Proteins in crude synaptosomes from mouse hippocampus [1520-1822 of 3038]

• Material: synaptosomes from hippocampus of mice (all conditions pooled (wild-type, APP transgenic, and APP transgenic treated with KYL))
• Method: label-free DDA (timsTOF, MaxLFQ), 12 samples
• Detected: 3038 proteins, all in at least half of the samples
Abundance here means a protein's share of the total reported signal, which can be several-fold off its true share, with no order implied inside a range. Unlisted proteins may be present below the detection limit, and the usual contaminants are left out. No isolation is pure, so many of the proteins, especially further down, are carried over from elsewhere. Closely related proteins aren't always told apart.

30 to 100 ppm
• Abcb10, ATP-binding cassette sub-family B member 10, mitochondrial; usual location: mitochondrion
• Abcd3, ATP-binding cassette sub-family D member 3; usual location: peroxisome
• Abcf2, ATP-binding cassette sub-family F member 2
• Acad8, Isobutyryl-CoA dehydrogenase, mitochondrial; usual location: mitochondrion
• Acads, Short-chain specific acyl-CoA dehydrogenase, mitochondrial; usual location: mitochondrion
• Acly, ATP-citrate synthase; usual location: cytoplasm and cytosol
• Acox1, Peroxisomal acyl-coenzyme A oxidase 1; usual location: peroxisome
• Acsl1, Long-chain-fatty-acid--CoA ligase 1; usual location: mitochondrion and peroxisome
• Acsl3, Fatty acid CoA ligase Acsl3; usual location: mitochondrion and peroxisome
• Actr10, Actin-related protein 10; usual location: cytoplasm and cytoskeleton
• Adcy8, Adenylate cyclase type 8; usual location: cell membrane and basolateral cell membrane
• Adgrb1, Adhesion G protein-coupled receptor B1; usual location: cell membrane and cell projection
• Adgrl3, Adhesion G protein-coupled receptor L3; usual location: cell membrane and postsynaptic cell membrane
• Adss2, Adenylosuccinate synthetase isozyme 2; usual location: cytoplasm and mitochondrion
• Afdn, Afadin; usual location: cell junction and adherens junction
• Agpat1, 1-acyl-sn-glycerol-3-phosphate acyltransferase alpha; usual location: endoplasmic reticulum
• Agpat3, 1-acyl-sn-glycerol-3-phosphate acyltransferase gamma; usual location: endoplasmic reticulum and nucleus
• Ak2, Adenylate kinase 2, mitochondrial; usual location: mitochondrion
• Akap1, A-kinase anchor protein 1, mitochondrial; usual location: mitochondrion and endoplasmic reticulum
• Aldh4a1, Delta-1-pyrroline-5-carboxylate dehydrogenase, mitochondrial; usual location: mitochondrion
• Alg5, Dolichyl-phosphate beta-glucosyltransferase; usual location: endoplasmic reticulum
• Ank1, Ankyrin-1; usual location: cytoplasm and cytoskeleton
• Ap1g1, AP-1 complex subunit gamma-1; usual location: Golgi and cytoplasmic vesicle
• Ap1m1, AP-1 complex subunit mu-1; usual location: Golgi and cytoplasmic vesicle
• Ap3m2, AP-3 complex subunit mu-2; usual location: Golgi and cytoplasmic vesicle membrane
• Arf6, ADP-ribosylation factor 6; usual location: cytoplasm and cytosol
• Arfip2, Arfaptin-2; usual location: Golgi
• Arhgap21, Rho GTPase-activating protein 21; usual location: Golgi and cell junction
• Arhgap32, Rho GTPase-activating protein 32; usual location: postsynaptic density and cell projection
• Arl15, ADP-ribosylation factor-like protein 15
• Arvcf, Splicing regulator ARVCF; usual location: cell junction and adherens junction
• Atp9a, Probable phospholipid-transporting ATPase IIA; usual location: early endosome membrane and recycling endosome membrane
• Bmerb1, bMERB domain-containing protein 1
• Bpnt1, 3'(2'),5'-bisphosphate nucleotidase 1
• Btf3l4, Transcription factor BTF3 homolog 4
• C2cd2l, Phospholipid transfer protein C2CD2L; usual location: endoplasmic reticulum and cell membrane
• Cacnb4, Voltage-dependent L-type calcium channel subunit beta-4
• Cacybp, Calcyclin-binding protein; usual location: nucleus and cytoplasm
• Cars1, Cysteine--tRNA ligase, cytoplasmic; usual location: cytoplasm
• Cd9, CD9 antigen; usual location: cell membrane and membrane
• Cdkl5, Cyclin-dependent kinase-like 5
• Cfl2, Cofilin-2; usual location: nucleus and cytoplasm
• Cisd2, CDGSH iron-sulfur domain-containing protein 2; usual location: endoplasmic reticulum and mitochondrion
• Clasp1, CLIP-associating protein 1
• Clip1, CAP-Gly domain-containing linker protein 1
• Cnn3, Calponin-3
• Coq5, 2-methoxy-6-polyprenyl-1,4-benzoquinol methylase, mitochondrial; usual location: mitochondrion
• Coq8a, Atypical kinase COQ8A, mitochondrial; usual location: mitochondrion
• Cplx1, Complexin-1; usual location: cytoplasm and cytosol
• Csde1, Cold shock domain-containing protein E1; usual location: cytoplasm and stress granule
• Cstb, Cystatin-B; usual location: cytoplasm
• Cul5, Cullin-5; usual location: nucleus
• Cyp46a1, Cholesterol 24-hydroxylase; usual location: endoplasmic reticulum and microsome membrane
• Dars1, Aspartate--tRNA ligase, cytoplasmic; usual location: cytoplasm
• Dctn3, Dynactin subunit 3; usual location: cytoplasm and cytoskeleton
• Ddost, Dolichyl-diphosphooligosaccharide--protein glycosyltransferase 48 kDa subunit; usual location: endoplasmic reticulum
• Ddx17, Probable ATP-dependent RNA helicase DDX17; usual location: nucleus and nucleolus
• Ddx3x, ATP-dependent RNA helicase DDX3X; usual location: cell membrane and nucleus
• Denr, Density-regulated protein; usual location: cytoplasm
• Dgke, Diacylglycerol kinase epsilon; usual location: membrane and cytoplasm
• Dgkz, Diacylglycerol kinase zeta; usual location: nucleus and cytoplasm
• Dip2b, Disco-interacting protein 2 homolog B; usual location: cell projection and dendrite
• Dnaja4, DnaJ homolog subfamily A member 4; usual location: membrane
• Dnajc13, DnaJ heat shock protein family (Hsp40) member C13
• Dpm1, Dolichol-phosphate mannosyltransferase subunit 1; usual location: endoplasmic reticulum
• Efr3b, Protein EFR3 homolog B; usual location: cell membrane and cytoplasm
• Eif3g, Eukaryotic translation initiation factor 3 subunit G; usual location: cytoplasm and nucleus
• Eif4a2, Eukaryotic initiation factor 4A-II
• Elmod1, ELMO domain-containing protein 1
• Emc2, ER membrane protein complex subunit 2; usual location: endoplasmic reticulum
• Emc4, ER membrane protein complex subunit 4; usual location: endoplasmic reticulum
• Enah, Protein enabled homolog; usual location: cytoplasm and cytoskeleton
• Eprs1, Bifunctional glutamate/proline--tRNA ligase; usual location: cytoplasm and cytosol
• Ergic1, Endoplasmic reticulum-Golgi intermediate compartment protein 1; usual location: endoplasmic reticulum and Golgi
• Esd, S-formylglutathione hydrolase; usual location: cytoplasm and cytoplasmic vesicle
• Etf1, Eukaryotic peptide chain release factor subunit 1; usual location: cytoplasm
• Ethe1, Persulfide dioxygenase ETHE1, mitochondrial; usual location: cytoplasm and nucleus
• Exoc5, Exocyst complex component 5; usual location: cytoplasm and midbody
• Fahd1, Oxaloacetate tautomerase FAHD1, mitochondrial; usual location: mitochondrion and cytoplasm
• Faim2, Protein lifeguard 2; usual location: cell membrane and membrane raft
• Fam162a, Protein FAM162A; usual location: mitochondrion
• Fam171a1, Family with sequence similarity 171, member A1
• Fam171b, Protein FAM171B; usual location: cytoplasmic granule and membrane
• Fam3c, Protein FAM3C; usual location: secreted and cytoplasmic vesicle
• Fbxo41, F-box only protein 41
• Fcer1g, High affinity immunoglobulin epsilon receptor subunit gamma; usual location: cell membrane
• Fdps, Farnesyl pyrophosphate synthase; usual location: cytoplasm
• Fdxr, NADPH:adrenodoxin oxidoreductase, mitochondrial; usual location: mitochondrion
• Fmn2, Formin-2; usual location: cytoplasm and cytoskeleton
• Fmnl2, Formin-like protein 2
• Frrs1l, DOMON domain-containing protein FRRS1L; usual location: cell membrane and synapse
• Fry, Protein furry homolog; usual location: cytoplasm and cytoskeleton
• Fscn1, Fascin; usual location: cytoplasm and cytosol
• Fus, RNA-binding protein FUS; usual location: nucleus
• Fxr1, RNA-binding protein FXR1; usual location: cytoplasm and cytoplasmic ribonucleoprotein granule
• Fxr2, RNA-binding protein FXR2; usual location: cytoplasm and cytoplasmic ribonucleoprotein granule
• Gabra5, Gamma-aminobutyric acid receptor subunit alpha-5; usual location: postsynaptic cell membrane and cell membrane
• Gabrb3, Gamma-aminobutyric acid receptor subunit beta-3; usual location: postsynaptic cell membrane and cell membrane
• Gadd45gip1, Large ribosomal subunit protein mL64; usual location: mitochondrion and nucleus
• Gfm1, Elongation factor G, mitochondrial; usual location: mitochondrion
• Ghitm, Growth hormone-inducible transmembrane protein; usual location: mitochondrion
• Gldc, Glycine dehydrogenase (decarboxylating), mitochondrial; usual location: mitochondrion
• Glg1, Golgi apparatus protein 1; usual location: cell membrane and Golgi
• Glipr2, Golgi-associated plant pathogenesis-related protein 1; usual location: Golgi
• Gm56451, Predicted gene, 56451
• Gmfb, Glia maturation factor beta
• Golga7, Golgin subfamily A member 7; usual location: Golgi
• GOLGA7B, Golgin subfamily A member 7B; usual location: cell membrane and Golgi
• Golm2, Protein GOLM2; usual location: membrane
• Grid1, Glutamate receptor ionotropic, delta-1; usual location: postsynaptic cell membrane
• Grm1, Metabotropic glutamate receptor 1; usual location: cell membrane and postsynaptic cell membrane
• Grm7, Metabotropic glutamate receptor 7; usual location: cell membrane
• Gsr, Glutathione reductase, mitochondrial; usual location: mitochondrion and cytoplasm
• Gsta4, Glutathione S-transferase A4; usual location: cytoplasm
• Gstk1, Glutathione S-transferase kappa 1; usual location: mitochondrion
• Gstz1, Maleylacetoacetate isomerase; usual location: cytoplasm
• Hars1, Histidine--tRNA ligase, cytoplasmic; usual location: cytoplasm
• Hcn1, Potassium/sodium hyperpolarization-activated cyclic nucleotide-gated channel 1; usual location: cell membrane
• Hgs, Hepatocyte growth factor-regulated tyrosine kinase substrate; usual location: cytoplasm and early endosome membrane
• Hip1r, Huntingtin-interacting protein 1-related protein; usual location: cytoplasm and perinuclear region
• Hnrnpa1, Heterogeneous nuclear ribonucleoprotein A1; usual location: nucleus and cytoplasm
• Hnrnph1, Heterogeneous nuclear ribonucleoprotein H; usual location: nucleus and nucleoplasm
• Hnrnpl, Heterogeneous nuclear ribonucleoprotein L; usual location: nucleus and nucleoplasm
• Homer2, Homer protein homolog 2; usual location: cytoplasm and cell membrane
• Htra1, Serine protease HTRA1; usual location: cell membrane and secreted
• Igsf21, Immunoglobulin superfamily member 21; usual location: postsynaptic cell membrane
• Isca1, Iron-sulfur cluster assembly 1 homolog, mitochondrial; usual location: mitochondrion
• Jam3, Junctional adhesion molecule C; usual location: cell membrane and cell junction
• Kcnip2, A-type potassium channel modulatory protein KCNIP2; usual location: cell membrane
• Kiaa1549, UPF0606 protein KIAA1549; usual location: membrane and cell projection
• Kiaa1671, Uncharacterized protein KIAA1671
• Kif1a, Kinesin-like protein KIF1A; usual location: cytoplasm and cytoskeleton
• Kit, Mast/stem cell growth factor receptor Kit; usual location: cell membrane and cytoplasm
• Kpna1, Importin subunit alpha-5; usual location: cytoplasm and nucleus
• Lgalsl, Galectin-related protein
• Limch1, LIM and calponin homology domains-containing protein 1; usual location: cytoplasm and cytoskeleton
• Lman2, Vesicular integral-membrane protein VIP36; usual location: Golgi
• Lmtk3, Serine/threonine-protein kinase LMTK3; usual location: membrane and cell projection
• Lyrm7, Complex III assembly factor LYRM7; usual location: mitochondrion
• Maged1, Melanoma-associated antigen D1; usual location: nucleus and cytoplasm
• Map2k4, Dual specificity mitogen-activated protein kinase kinase 4; usual location: cytoplasm and nucleus
• Map7d1, MAP7 domain-containing protein 1; usual location: cytoplasm and cytoskeleton
• Mapk8ip3, C-Jun-amino-terminal kinase-interacting protein 3; usual location: cytoplasm and Golgi
• Mapre1, Microtubule-associated protein RP/EB family member 1; usual location: cytoplasm and cytoskeleton
• Mapt, Microtubule-associated protein tau; usual location: cytoplasm and cytosol
• Mcrip1, Mapk-regulated corepressor-interacting protein 1; usual location: nucleus and cytoplasm
• Mertk, Tyrosine-protein kinase Mer; usual location: cell membrane
• Mesd, LRP chaperone MESD; usual location: endoplasmic reticulum
• Mia3, Transport and Golgi organization protein 1 homolog
• Miga2, Mitoguardin 2; usual location: mitochondrion
• Mix23, Protein MIX23
• Mrpl43, 39S ribosomal protein L43, mitochondrial
• Mrpl46, Large ribosomal subunit protein mL46; usual location: mitochondrion
• Mrps26, Small ribosomal subunit protein mS26; usual location: mitochondrion
• Mrps7, Small ribosomal subunit protein uS7m; usual location: mitochondrion
• Mrs2, Magnesium transporter MRS2 homolog, mitochondrial; usual location: mitochondrion
• Mtch1, Mitochondrial carrier homolog 1; usual location: mitochondrion
• Mtx3, Metaxin
• Myadm, Myeloid-associated differentiation marker; usual location: membrane
• Myo18a, Unconventional myosin-XVIIIa; usual location: Golgi and cytoplasm
• Myo1d, Unconventional myosin-Id; usual location: cytoplasm and perikaryon
• Nampt, Nicotinamide phosphoribosyltransferase; usual location: nucleus and cytoplasm
• Ncln, BOS complex subunit NCLN; usual location: endoplasmic reticulum
• Ndel1, Nuclear distribution protein nudE-like 1; usual location: cytoplasm and cytoskeleton
• Nell2, Protein kinase C-binding protein NELL2; usual location: secreted
• Neo1, Neogenin
• Ngef, Ephexin-1; usual location: cytoplasm and membrane
• Nln, Neurolysin, mitochondrial; usual location: mitochondrion and cytoplasm
• Nos1, Nitric oxide synthase 1; usual location: cell membrane and sarcolemma
• P4ha1, Prolyl 4-hydroxylase subunit alpha-1; usual location: endoplasmic reticulum
• Paip1, Polyadenylate-binding protein-interacting protein 1; usual location: cytoplasm
• Pak2, Serine/threonine-protein kinase PAK 2; usual location: cytoplasm and nucleus
• Pak3, Serine/threonine-protein kinase PAK 3; usual location: cytoplasm
• Pcdh7, Protocadherin 7
• Pcdh9, Protocadherin 9
• Pcdhgc5, Pcdhgc5 protein
• Pcp4, Calmodulin regulator protein PCP4
• Pcyox1, Prenylcysteine oxidase 1; usual location: lysosome
• Pdap1, 28 kDa heat- and acid-stable phosphoprotein
• Pdcd5, Programmed cell death protein 5
• Pdcd6, Programmed cell death protein 6; usual location: endoplasmic reticulum and cytoplasmic vesicle
• Pde4d, Phosphodiesterase
• Pfdn4, Prefoldin subunit 4
• Pgd, 6-phosphogluconate dehydrogenase, decarboxylating; usual location: cytoplasm
• Pgm2l1, Glucose 1,6-bisphosphate synthase; usual location: cytoplasm and cytosol
• Phactr1, Phosphatase and actin regulator 1; usual location: cytoplasm and synapse
• Pip4p1, Type 1 phosphatidylinositol 4,5-bisphosphate 4-phosphatase; usual location: late endosome membrane and lysosome
• Pitpnm2, Membrane-associated phosphatidylinositol transfer protein 2; usual location: endomembrane system and cytoplasm
• Pitrm1, Presequence protease, mitochondrial; usual location: mitochondrion
• Pkp2, Plakophilin-2; usual location: nucleus and cell junction
• Pmpcb, Mitochondrial-processing peptidase subunit beta; usual location: mitochondrion
• Pnpt1, Polyribonucleotide nucleotidyltransferase 1, mitochondrial; usual location: cytoplasm and mitochondrion
• Ppif, Peptidyl-prolyl cis-trans isomerase F, mitochondrial; usual location: mitochondrion
• Ppm1h, Protein phosphatase 1H; usual location: nucleus and cytoplasm
• Ppme1, Protein phosphatase methylesterase 1
• Ppp2r5c, Serine/threonine-protein phosphatase 2A 56 kDa regulatory subunit gamma isoform; usual location: nucleus and chromosome
• Ppp5c, Serine/threonine-protein phosphatase 5; usual location: nucleus and cytoplasm
• Prdx4, Peroxiredoxin-4; usual location: cytoplasm and endoplasmic reticulum
• Prkar1a, cAMP-dependent protein kinase type I-alpha regulatory subunit; usual location: cell membrane
• Prkar1b, cAMP-dependent protein kinase type I-beta regulatory subunit; usual location: cell membrane
• Prkar2b, cAMP-dependent protein kinase type II-beta regulatory subunit; usual location: cytoplasm and cell membrane
• Prodh, Proline dehydrogenase 1, mitochondrial; usual location: mitochondrion
• Psd, PH and SEC7 domain-containing protein 1; usual location: cell membrane and cell projection
• Psma4, Proteasome subunit alpha type-4; usual location: cytoplasm and nucleus
• Psmb4, Proteasome subunit beta type-4; usual location: cytoplasm and nucleus
• Psmb7, Proteasome subunit beta type-7; usual location: cytoplasm and nucleus
• Psmc2, 26S proteasome regulatory subunit 7; usual location: cytoplasm
• Psmd11, 26S proteasome non-ATPase regulatory subunit 11
• Psmd2, 26S proteasome non-ATPase regulatory subunit 2
• Ptpn11, Tyrosine-protein phosphatase non-receptor type 11; usual location: cytoplasm
• Ptprn2, Receptor-type tyrosine-protein phosphatase N2; usual location: cytoplasmic vesicle and secretory vesicle membrane
• Qki, KH domain-containing RNA-binding protein QKI; usual location: cytoplasm and nucleus
• Rab12, Ras-related protein Rab-12; usual location: recycling endosome membrane and lysosome
• Rab15, Ras-related protein Rab-15; usual location: cell membrane
• Rab33b, Ras-related protein Rab-33B; usual location: Golgi and preautophagosomal structure membrane
• Rab39b, Ras-related protein Rab-39B; usual location: cell membrane and cytoplasmic vesicle membrane
• Rab4b, Ras-related protein Rab-4B; usual location: cell membrane and early endosome membrane
• Rab8a, Ras-related protein Rab-8A; usual location: cell membrane and Golgi
• Rad23b, UV excision repair protein RAD23 homolog B; usual location: nucleus and cytoplasm
• Rap2c, Ras-related protein Rap-2c; usual location: cytoplasm and recycling endosome membrane
• Rapgef2, Rap guanine nucleotide exchange factor 2; usual location: cytoplasm and perinuclear region
• Rars1, Arginine--tRNA ligase, cytoplasmic; usual location: cytoplasm and cytosol
• Rexo2, Oligoribonuclease, mitochondrial; usual location: mitochondrion and cytoplasm
• Rftn2, Raftlin-2; usual location: cell membrane
• Rimbp2, RIMS-binding protein 2; usual location: cell membrane and synapse
• Rpl10, Large ribosomal subunit protein uL16; usual location: cytoplasm
• Rpl30, Large ribosomal subunit protein eL30; usual location: cytoplasm
• Rps15, 40S ribosomal protein S15
• Rps23, Small ribosomal subunit protein uS12; usual location: cytoplasm and cytosol
• Rps24, Small ribosomal subunit protein eS24; usual location: cytoplasm and nucleus
• Rtn4rl2, Reticulon-4 receptor-like 2; usual location: cell membrane and membrane raft
• Ruvbl1, RuvB-like 1; usual location: nucleus and nucleoplasm
• Sar1a, Small COPII coat GTPase SAR1A; usual location: endoplasmic reticulum and Golgi
• Scarb2, Lysosome membrane protein 2; usual location: lysosome
• Sccpdh, Saccharopine dehydrogenase-like oxidoreductase
• Scfd1, Sec1 family domain-containing protein 1; usual location: cytoplasm and endoplasmic reticulum
• Sdhc, Succinate dehydrogenase cytochrome b560 subunit, mitochondrial; usual location: mitochondrion
• Sdr39u1, Epimerase family protein SDR39U1
• Sec22b, Vesicle-trafficking protein SEC22b; usual location: endoplasmic reticulum and Golgi
• Sec24c, Sec24-related gene family, member C (S. cerevisiae)
• Setd7, Histone-lysine N-methyltransferase SETD7; usual location: nucleus and chromosome
• Sgtb, Small glutamine-rich tetratricopeptide repeat-containing protein beta
• Sh3glb1, Endophilin-B1; usual location: cytoplasm and Golgi
• Sh3kbp1, SH3 domain-containing kinase-binding protein 1; usual location: cytoplasm and cytoskeleton
• Sirt5, NAD-dependent protein deacylase sirtuin-5, mitochondrial; usual location: mitochondrion and cytoplasm
• Slc17a6, Vesicular glutamate transporter 2; usual location: cytoplasmic vesicle and secretory vesicle
• Slc20a2, Sodium-dependent phosphate transporter 2; usual location: cell membrane and apical cell membrane
• Slc24a2, Sodium/potassium/calcium exchanger 2; usual location: cell membrane
• Slc25a23, Mitochondrial adenyl nucleotide antiporter SLC25A23; usual location: mitochondrion
• Slc25a46, Mitochondrial outer membrane protein SLC25A46; usual location: mitochondrion
• Slc30a1, Proton-coupled zinc antiporter SLC30A1; usual location: cell membrane and basolateral cell membrane
• Slc30a3, Probable proton-coupled zinc antiporter SLC30A3; usual location: cytoplasmic vesicle and secretory vesicle
• Slc39a6, Zinc transporter ZIP6; usual location: cell membrane and cell projection
• Slc44a1, Choline transporter-like protein
• Slk, STE20-like serine/threonine-protein kinase; usual location: cytoplasm
• Snx12, Sorting nexin-12; usual location: membrane
• Snx27, Sorting nexin-27; usual location: early endosome membrane and cytoplasm
• Snx4, Sorting nexin-4; usual location: early endosome and early endosome membrane
• Sorbs2, Sorbin and SH3 domain-containing protein 2; usual location: cytoplasm and perinuclear region
• Sparcl1, SPARC-like protein 1; usual location: secreted and extracellular space
• Sqstm1, Sequestosome-1; usual location: cytoplasmic vesicle and autophagosome
• Sri, Sorcin; usual location: cytoplasm and sarcoplasmic reticulum membrane
• Srp72, Signal recognition particle subunit SRP72
• Srpk2, SRSF protein kinase 2; usual location: cytoplasm and nucleus
• Stim2, Stromal interaction molecule 2; usual location: endoplasmic reticulum
• Stk24, Serine/threonine-protein kinase 24; usual location: cytoplasm and nucleus
• Strn, Striatin; usual location: cytoplasm and membrane
• Stub1, E3 ubiquitin-protein ligase CHIP; usual location: cytoplasm and nucleus
• Stx4, Syntaxin-4; usual location: cell membrane and cell projection
• Suclg2, Succinate--CoA ligase [GDP-forming] subunit beta, mitochondrial; usual location: mitochondrion
• Svop, Synaptic vesicle 2-related protein; usual location: cytoplasmic vesicle and secretory vesicle
• Syt11, Synaptotagmin-11; usual location: cytoplasmic vesicle membrane and perikaryon
• Timm44, Mitochondrial import inner membrane translocase subunit TIM44; usual location: mitochondrion
• Tmcc1, Transmembrane and coiled-coil domains protein 1; usual location: endoplasmic reticulum
• Tmem126a, Transmembrane protein 126A; usual location: mitochondrion
• Tmx4, Thioredoxin-related transmembrane protein 4; usual location: nucleus and endoplasmic reticulum
• Tomm5, Mitochondrial import receptor subunit TOM5 homolog; usual location: mitochondrion
• Tpp2, Tripeptidyl-peptidase 2; usual location: cytoplasm and nucleus
• Traf3, TNF receptor-associated factor 3; usual location: cytoplasm and endosome
• Trappc3, Trafficking protein particle complex subunit 3; usual location: Golgi and endoplasmic reticulum
• Trim3, Tripartite motif-containing protein 3; usual location: cytoplasm and early endosome
• Trim9, RING-type E3 ubiquitin transferase
• Trio, Triple functional domain protein; usual location: cytoplasm and cell projection
• Tspan9, Tetraspanin-9; usual location: membrane
• Twf2, Twinfilin-2; usual location: cytoplasm and cytoskeleton
• Txndc12, Thioredoxin domain-containing protein 12; usual location: endoplasmic reticulum
• Uqcrh, Cytochrome b-c1 complex subunit 6, mitochondrial; usual location: mitochondrion
• Uso1, General vesicular transport factor p115; usual location: cytoplasm and cytosol
• Vbp1, Prefoldin subunit 3; usual location: cytoplasm and nucleus
• Vgf, Neurosecretory protein VGF; usual location: secreted and cytoplasmic vesicle
• Vps13a, Intermembrane lipid transfer protein VPS13A; usual location: mitochondrion and endoplasmic reticulum
• Vps13c, Intermembrane lipid transfer protein VPS13C; usual location: mitochondrion and lipid droplet
• Vps33a, Vacuolar protein sorting-associated protein 33A; usual location: cytoplasmic vesicle and late endosome membrane
• Vps45, Vacuolar protein sorting-associated protein 45; usual location: Golgi and endosome membrane
• Vps4a, Vacuolar protein sorting-associated protein 4A; usual location: late endosome membrane and midbody
• Vps51, Vacuolar protein sorting-associated protein 51 homolog; usual location: Golgi and recycling endosome
• Vps52, Vacuolar protein sorting-associated protein 52 homolog; usual location: Golgi and endosome membrane
• Wars1, Tryptophan--tRNA ligase, cytoplasmic; usual location: cytoplasm
• Washc2, WASH complex subunit 2; usual location: early endosome membrane and cell membrane
• Wbp2, WW domain-binding protein 2; usual location: cytoplasm and nucleus
• Wnk2, Serine/threonine-protein kinase WNK2; usual location: cytoplasm and cell membrane
• Xpnpep1, Xaa-Pro aminopeptidase 1; usual location: cytoplasm and cytosol
• Ykt6, Synaptobrevin homolog YKT6; usual location: cytoplasm and cytosol